# tmed-1 – GOLD domain-containing protein, Caenorhabditis elegans

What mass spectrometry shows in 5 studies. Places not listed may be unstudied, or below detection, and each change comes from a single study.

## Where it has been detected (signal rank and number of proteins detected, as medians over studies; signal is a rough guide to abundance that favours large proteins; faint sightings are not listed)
• whole animal — #2000 of 5500 (2 studies, 1900 to 2000)
• young adult — #2100 of 4900 (1 study)
• whole organism — #2300 of 5300 (1 study)

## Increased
• single whole adult Caenorhabditis elegans worms | adult day 10 vs adult day 1 | 2.1-fold (n=10)
• single whole adult Caenorhabditis elegans worms | adult day 5 vs adult day 1 | 2.7-fold (n=11)